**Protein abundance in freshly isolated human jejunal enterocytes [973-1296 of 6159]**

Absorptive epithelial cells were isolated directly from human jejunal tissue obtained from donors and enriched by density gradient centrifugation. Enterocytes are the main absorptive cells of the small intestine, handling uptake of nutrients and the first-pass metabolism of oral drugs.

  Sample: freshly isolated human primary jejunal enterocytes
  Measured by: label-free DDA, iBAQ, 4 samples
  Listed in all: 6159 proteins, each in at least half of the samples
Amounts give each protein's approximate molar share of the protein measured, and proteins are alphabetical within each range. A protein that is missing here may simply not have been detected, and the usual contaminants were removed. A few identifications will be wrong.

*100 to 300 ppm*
  ACAD11, Acyl-CoA dehydrogenase family member 11
  ACLY, ATP-citrate synthase
  Actr1a, Alpha-centractin
  AHNAK, Neuroblast differentiation-associated protein AHNAK
  AIMP2, Aminoacyl tRNA synthase complex-interacting multifunctional protein 2
  ALDH1B1, Aldehyde dehydrogenase X, mitochondrial
  ALDOC, Fructose-bisphosphate aldolase C
  ALYREF, THO complex subunit 4
  ATP1B3, Sodium/potassium-transporting ATPase subunit beta-3
  BDH1, D-beta-hydroxybutyrate dehydrogenase, mitochondrial
  Camk2d, Calcium/calmodulin-dependent protein kinase type II subunit delta
  CAMLG, Guided entry of tail-anchored proteins factor CAMLG
  CAPZA2, F-actin-capping protein subunit alpha-2
  CASP1, Caspase-1
  CASP6, Caspase-6
  CDHR5, Cadherin-related family member 5
  CHGA, Chromogranin-A
  CHP2, Calcineurin B homologous protein 2
  CLYBL, Citramalyl-CoA lyase, mitochondrial
  COASY, Bifunctional coenzyme A synthase
  COMT, Catechol O-methyltransferase
  COQ7, NADPH-dependent 3-demethoxyubiquinone 3-hydroxylase, mitochondrial
  CPNE3, Copine-3
  CRK, Adapter molecule crk
  Csrp1, Cysteine and glycine-rich protein 1
  CUTA, Protein CutA
  CYB5B, Cytochrome b5 type B
  CYRIB, CYFIP-related Rac1 interactor B
  DARS2, Aspartate--tRNA ligase, mitochondrial
  DDAH2, Putative hydrolase DDAH2
  DDC, Aromatic-L-amino-acid decarboxylase
  DDX5, Probable ATP-dependent RNA helicase DDX5
  DNAJB11, DnaJ homolog subfamily B member 11
  DNM2, Dynamin-2
  DYNC1H1, Cytoplasmic dynein 1 heavy chain 1
  ECHDC1, Ethylmalonyl-CoA decarboxylase
  EIF2S1, Eukaryotic translation initiation factor 2 subunit 1
  EIF3F, Eukaryotic translation initiation factor 3 subunit F
  ELOB, Elongin-B
  EPPK1, Epiplakin
  EPS8L3, Epidermal growth factor receptor kinase substrate 8-like protein 3
  EPX, Eosinophil peroxidase
  FIS1, Mitochondrial fission 1 protein
  FKBP2, Peptidyl-prolyl cis-trans isomerase FKBP2
  GHDC, GH3 domain-containing protein
  GIPC2, PDZ domain-containing protein GIPC2
  GMPPB, Mannose-1-phosphate guanylyltransferase catalytic subunit beta
  GPD1L, Glycerol-3-phosphate dehydrogenase 1-like protein
  GPD2, Glycerol-3-phosphate dehydrogenase, mitochondrial
  GPX4, Phospholipid hydroperoxide glutathione peroxidase GPX4
  H1-4, Histone H1.4
  HDHD5, Haloacid dehalogenase-like hydrolase domain-containing 5
  HINT2, Adenosine 5'-monophosphoramidase HINT2
  HNRNPA3, Heterogeneous nuclear ribonucleoprotein A3
  HNRNPAB, Heterogeneous nuclear ribonucleoprotein A/B
  HNRNPDL, Heterogeneous nuclear ribonucleoprotein D-like
  HPRT1, Hypoxanthine-guanine phosphoribosyltransferase
  HYOU1, Hypoxia up-regulated protein 1
  ILF3, Interleukin enhancer-binding factor 3
  IMPA1, Inositol monophosphatase 1
  ISG15, Ubiquitin-like protein ISG15
  KHSRP, Far upstream element-binding protein 2
  KRAS, GTPase KRas
  Lsm8, U6 snRNA-associated Sm-like protein LSm8
  MAN2A1, Alpha-mannosidase 2
  MANF, Mesencephalic astrocyte-derived neurotrophic factor
  MAPK3, Mitogen-activated protein kinase 3
  MEP1B, Meprin A subunit beta
  MFSD10, Major facilitator superfamily domain-containing protein 10
  MGAT1, Alpha-1,3-mannosyl-glycoprotein 2-beta-N-acetylglucosaminyltransferase
  MICOS13, MICOS complex subunit MIC13
  Mrpl34, Large ribosomal subunit protein bL34m
  MRPL38, Large ribosomal subunit protein mL38
  MRPL49, Large ribosomal subunit protein mL49
  MT-ND2, NADH-ubiquinone oxidoreductase chain 2
  NADK2, NAD kinase 2, mitochondrial
  NDUFB7, NADH dehydrogenase [ubiquinone] 1 beta subcomplex subunit 7
  NIPSNAP2, Protein NipSnap homolog 2
  NONO, Non-POU domain-containing octamer-binding protein
  NUCB1, Nucleobindin-1
  NUDT16, U8 snoRNA-decapping enzyme
  OLA1, Obg-like ATPase 1
  PAFAH1B3, Platelet-activating factor acetylhydrolase IB subunit alpha1
  PBDC1, Protein PBDC1
  PDZK1/PDZK1P1, Na(+)/H(+) exchange regulatory cofactor NHE-RF3
  PEF1, Peflin
  PEX11B, Peroxisomal membrane protein 11B
  PICALM, Phosphatidylinositol-binding clathrin assembly protein
  PKLR, Pyruvate kinase PKLR
  PKP3, Plakophilin-3
  PMVK, Phosphomevalonate kinase
  PPCS, Phosphopantothenate--cysteine ligase
  PREP, Prolyl endopeptidase
  Psmc5, 26S proteasome regulatory subunit 8
  Psmc6, 26S proteasome regulatory subunit 10B
  PSMD4, 26S proteasome non-ATPase regulatory subunit 4
  QARS1, Glutamine--tRNA ligase
  QDPR, Dihydropteridine reductase
  Rab10, Ras-related protein Rab-10
  RAB21, Ras-related protein Rab-21
  Rac2, Ras-related C3 botulinum toxin substrate 2
  RBM8A, RNA-binding protein 8A
  RPL10A, Large ribosomal subunit protein uL1
  Rpl17, Large ribosomal subunit protein uL22
  Rpl26, Large ribosomal subunit protein uL24
  Rpl34, Large ribosomal subunit protein eL34
  RPL35A, Large ribosomal subunit protein eL33
  Rps14, Small ribosomal subunit protein uS11
  SAP18, Histone deacetylase complex subunit SAP18
  SEC14L2, SEC14-like protein 2
  SH3BGRL, Adapter SH3BGRL
  SH3BGRL2, SH3 domain-binding glutamic acid-rich-like protein 2
  SH3BGRL3, SH3 domain-binding glutamic acid-rich-like protein 3
  SLC43A2, Large neutral amino acids transporter small subunit 4
  SLC6A19, Sodium-dependent neutral amino acid transporter B(0)AT1
  SMS, Spermine synthase
  SND1, Staphylococcal nuclease domain-containing protein 1
  Snu13, NHP2-like protein 1
  SNX2, Sorting nexin-2
  Spcs3, Signal peptidase complex subunit 3
  SPTY2D1, Protein SPT2 homolog
  STT3A, Dolichyl-diphosphooligosaccharide--protein glycosyltransferase subunit STT3A
  SYNCRIP, Heterogeneous nuclear ribonucleoprotein Q
  TARDBP, TAR DNA-binding protein 43
  TIMM17B, Mitochondrial import inner membrane translocase subunit Tim17-B
  TMED4, Transmembrane emp24 domain-containing protein 4
  TMEM126A, Transmembrane protein 126A
  TMOD3, Tropomodulin-3
  TMUB1, Transmembrane and ubiquitin-like domain-containing protein 1
  TP53I3, Quinone oxidoreductase PIG3
  TPP1, Tripeptidyl-peptidase 1
  TRIM25, E3 ubiquitin/ISG15 ligase TRIM25
  Ube2m, NEDD8-conjugating enzyme Ubc12
  UCHL3, Ubiquitin carboxyl-terminal hydrolase isozyme L3
  UFL1, E3 UFM1-protein ligase 1
  UGT1A1, UDP-glucuronosyltransferase 1A1
  VTA1, Vacuolar protein sorting-associated protein VTA1 homolog
  YIF1A, Protein YIF1A

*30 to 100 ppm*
  ABHD10, Palmitoyl-protein thioesterase ABHD10, mitochondrial
  ACE, Angiotensin-converting enzyme
  ACOT8, Acyl-coenzyme A thioesterase 8
  ACOX2, Peroxisomal acyl-coenzyme A oxidase 2
  ADPRS, ADP-ribosylhydrolase ARH3
  AIMP1, Aminoacyl tRNA synthase complex-interacting multifunctional protein 1
  AK1, Adenylate kinase isoenzyme 1
  ALAD, Delta-aminolevulinic acid dehydratase
  ANO10, Anoctamin-10
  AP1G1, AP-1 complex subunit gamma-1
  Ap1s1, AP-1 complex subunit sigma-1A
  AP2A1, AP-2 complex subunit alpha-1
  Ap2s1, AP-2 complex subunit sigma
  API5, Apoptosis inhibitor 5
  APOC3, Apolipoprotein C-III
  ARF5, ADP-ribosylation factor 5
  ARL8B, ADP-ribosylation factor-like protein 8B
  ASL, Argininosuccinate lyase
  ATIC, Bifunctional purine biosynthesis protein ATIC
  ATL3, Atlastin-3
  Bet1, BET1 homolog
  BID, BH3-interacting domain death agonist
  Bub3, Mitotic checkpoint protein BUB3
  CDK5RAP3, CDK5 regulatory subunit-associated protein 3
  CDS1, Phosphatidate cytidylyltransferase 1
  CENPV, Centromere protein V
  CHMP5, Charged multivesicular body protein 5
  CLRN3, Clarin-3
  CMAS, N-acylneuraminate cytidylyltransferase
  CNN2, Calponin-2
  COQ5, 2-methoxy-6-polyprenyl-1,4-benzoquinol methylase, mitochondrial
  CORO1B, Coronin-1B
  COX6A1, Cytochrome c oxidase subunit 6A1, mitochondrial
  Csnk2b, Casein kinase II subunit beta
  CTBP1, C-terminal-binding protein 1
  CYBRD1, Plasma membrane ascorbate-dependent reductase CYBRD1
  DECR2, Peroxisomal 2,4-dienoyl-CoA reductase [(3E)-enoyl-CoA-producing]
  DERA, Deoxyribose-phosphate aldolase
  DIABLO, Diablo IAP-binding mitochondrial protein
  DNAJA2, DnaJ homolog subfamily A member 2
  DPP3, Dipeptidyl peptidase 3
  DPP4, Dipeptidyl peptidase 4
  DUSP3, Dual specificity protein phosphatase 3
  DYNLRB1, Dynein light chain roadblock-type 1
  EIF3K, Eukaryotic translation initiation factor 3 subunit K
  ELAVL1, ELAV-like protein 1
  EMD, Emerin
  EML4, Echinoderm microtubule-associated protein-like 4
  ERLIN1, Erlin-1
  ERO1A, ERO1-like protein alpha
  FAF2, FAS-associated factor 2
  FAH, Fumarylacetoacetase
  FAHD2A/FAHD2B, Oxaloacetate tautomerase FAHD2A, mitochondrial
  FAM162A, Protein FAM162A
  FBXO2, F-box only protein 2
  FUCA1, Tissue alpha-L-fucosidase
  FUNDC2, FUN14 domain-containing protein 2
  G6PD, Glucose-6-phosphate 1-dehydrogenase
  GCHFR, GTP cyclohydrolase 1 feedback regulatory protein
  GFM1, Elongation factor G, mitochondrial
  GLRX3, Glutaredoxin-3
  GLYCTK, Glycerate kinase
  GPAT3, Glycerol-3-phosphate acyltransferase 3
  GPN2, GPN-loop GTPase 2
  GRB2, Growth factor receptor-bound protein 2
  GSDMD, Gasdermin-D
  GSTZ1, Maleylacetoacetate isomerase
  HINT1, Adenosine 5'-monophosphoramidase HINT1
  HLA-B, HLA class I histocompatibility antigen, B alpha chain
  HNRNPR, Heterogeneous nuclear ribonucleoprotein R
  IST1, IST1 homolog
  ITGB1, Integrin beta-1
  ITGB4, Integrin beta-4
  ITPA, Inosine triphosphate pyrophosphatase
  KIAA2013, Uncharacterized protein KIAA2013
  KIF5B, Kinesin-1 heavy chain
  LACTB, Serine beta-lactamase-like protein LACTB, mitochondrial
  Lgalsl, Galectin-related protein
  LIMA1, LIM domain and actin-binding protein 1
  LPP, Lipoma-preferred partner
  Lsm6, U6 snRNA-associated Sm-like protein LSm6
  MAIP1, m-AAA protease-interacting protein 1, mitochondrial
  MAP2K2, Dual specificity mitogen-activated protein kinase kinase 2
  MAPRE1, Microtubule-associated protein RP/EB family member 1
  MATR3, Matrin-3
  MAVS, Mitochondrial antiviral-signaling protein
  Mcts1, Malignant T-cell-amplified sequence 1
  MICOS10, MICOS complex subunit MIC10
  MPC1, Mitochondrial pyruvate carrier 1
  MRPL41, Large ribosomal subunit protein mL41
  MRPS34, Small ribosomal subunit protein mS34
  MRRF, Ribosome-recycling factor, mitochondrial
  MSMO1, Methylsterol monooxygenase 1
  MTCH1, Mitochondrial carrier homolog 1
  MTFP1, Mitochondrial fission process protein 1
  MTHFD1, C-1-tetrahydrofolate synthase, cytoplasmic
  MTMR1, Phosphatidylinositol-3-phosphate phosphatase MTMR1
  MYCBP, c-Myc-binding protein
  MYO15B, Unconventional myosin-XVB
  MYO6, Unconventional myosin-VI
  NANS, N-acetylneuraminate-9-phosphate synthase
  NAP1L4, Nucleosome assembly protein 1-like 4
  NCKAP1, Nck-associated protein 1
  NCLN, BOS complex subunit NCLN
  NDRG2, Protein NDRG2
  NDUFB10, NADH dehydrogenase [ubiquinone] 1 beta subcomplex subunit 10
  NDUFB5, NADH dehydrogenase [ubiquinone] 1 beta subcomplex subunit 5, mitochondrial
  NFU1, NFU1 iron-sulfur cluster scaffold homolog, mitochondrial
  NOP58, Nucleolar protein 58
  NTS, Neurotensin/neuromedin N
  NUBP2, Cytosolic Fe-S cluster assembly factor NUBP2
  NUDT19, Acyl-coenzyme A diphosphatase NUDT19
  OSTF1, Osteoclast-stimulating factor 1
  PAICS, Bifunctional phosphoribosylaminoimidazole carboxylase/phosphoribosylaminoimidazole succinocarboxamide synthetase
  PAK2, Serine/threonine-protein kinase PAK 2
  PCYOX1, Prenylcysteine oxidase 1
  PCYT1A, Choline-phosphate cytidylyltransferase A
  PDXK, Pyridoxal kinase
  PHPT1, 14 kDa phosphohistidine phosphatase
  PLCB3, 1-phosphatidylinositol 4,5-bisphosphate phosphodiesterase beta-3
  POLDIP2, Polymerase delta-interacting protein 2
  PPM1A, Protein phosphatase 1A
  PPP1R7, Protein phosphatase 1 regulatory subunit 7
  PRKAR1A, cAMP-dependent protein kinase type I-alpha regulatory subunit
  PRODH, Proline dehydrogenase 1, mitochondrial
  PRPF19, Pre-mRNA-processing factor 19
  Psmc2, 26S proteasome regulatory subunit 7
  Psmd14, 26S proteasome non-ATPase regulatory subunit 14
  PSMD5, 26S proteasome non-ATPase regulatory subunit 5
  PSMF1, Proteasome inhibitor PI31 subunit
  PTGR3, Prostaglandin reductase 3
  PUDP, Pseudouridine-5'-phosphatase
  Rab30, Ras-related protein Rab-30
  Rap1a, Ras-related protein Rap-1A
  RBM39, RNA-binding protein 39
  REEP5, Receptor expression-enhancing protein 5
  Rpl31, Large ribosomal subunit protein eL31
  Rpl35, Large ribosomal subunit protein uL29
  RPL36, Large ribosomal subunit protein eL36
  Rpl37a, Large ribosomal subunit protein eL43
  RPS27L, Ribosomal protein eS27-like
  RPS6KA1, Ribosomal protein S6 kinase alpha-1
  RRBP1, Ribosome-binding protein 1
  RTRAF, RNA transcription, translation and transport factor protein
  SACM1L, Phosphatidylinositol-3-phosphatase SAC1
  SARS1, Serine--tRNA ligase, cytoplasmic
  SDF2L1, Stromal cell-derived factor 2-like protein 1
  SEC11A, Signal peptidase complex catalytic subunit SEC11A
  SELENOF, Selenoprotein F
  SEPTIN2, Septin-2
  SERBP1, SERPINE1 mRNA-binding protein 1
  SERPINB5, Serpin B5
  SLC39A11, Zinc transporter ZIP11
  SMPD3, Sphingomyelin phosphodiesterase 3
  Snrpc, U1 small nuclear ribonucleoprotein C
  SNX12, Sorting nexin-12
  SRPRB, Signal recognition particle receptor subunit beta
  SRSF10, Serine/arginine-rich splicing factor 10
  SSB, Lupus La protein
  ST13/ST13P5/ST13P4, Hsc70-interacting protein
  STIP1, Stress-induced-phosphoprotein 1
  STK24, Serine/threonine-protein kinase 24
  SYPL1, Synaptophysin-like protein 1
  TFF3, Trefoil factor 3
  TLN1, Talin-1
  TMEM253, Transmembrane protein 253
  TMEM65, Transmembrane protein 65
  TMT1A, Thiol S-methyltransferase TMT1A
  TOLLIP, Toll-interacting protein
  TOMM70, Mitochondrial import receptor subunit TOM70
  TPMT, Thiopurine S-methyltransferase
  TPT1, Translationally-controlled tumor protein
  TUBAL3, Tubulin alpha chain-like 3
  TWF1, Twinfilin-1
  TXNDC5, Thioredoxin domain-containing protein 5
  UBA7, Ubiquitin-like modifier-activating enzyme 7
  UBE2L3/UBE2L5, Ubiquitin-conjugating enzyme E2 L3
  UBE2V2, Ubiquitin-conjugating enzyme E2 variant 2
  UGT1A10, UDP-glucuronosyltransferase 1A10
  VARS1, Valine--tRNA ligase
  VASP, Vasodilator-stimulated phosphoprotein
  VAT1, Synaptic vesicle membrane protein VAT-1 homolog
  VKORC1L1, Vitamin K epoxide reductase complex subunit 1-like protein 1
  VMP1, Vacuole membrane protein 1
  YIPF4, Protein YIPF4
  ZFPL1, Zinc finger protein-like 1